Title: CG43101-RA, MIP29410p1 in Drosophila melanogaster [F0JAR5]

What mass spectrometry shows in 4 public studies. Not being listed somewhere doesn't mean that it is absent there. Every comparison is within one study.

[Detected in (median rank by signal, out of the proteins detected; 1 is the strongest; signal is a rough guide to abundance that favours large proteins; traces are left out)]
* male accessory gland — rank 350 of 1500 (1 study)
* whole body — rank 1000 of 4300 (2 studies, 310 to 1800)
* female reproductive tract — rank 840 of 1700 (1 study)

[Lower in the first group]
* mating with iab-6cocu males vs mating with wild-type males, in reproductive tract of adult mated female Drosophila melanogaster with ovaries removed: 2.4-fold (n=5)

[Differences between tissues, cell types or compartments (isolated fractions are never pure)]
* jump muscle vs flight muscle, in Drosophila melanogaster: 2.1-fold lower (n=2)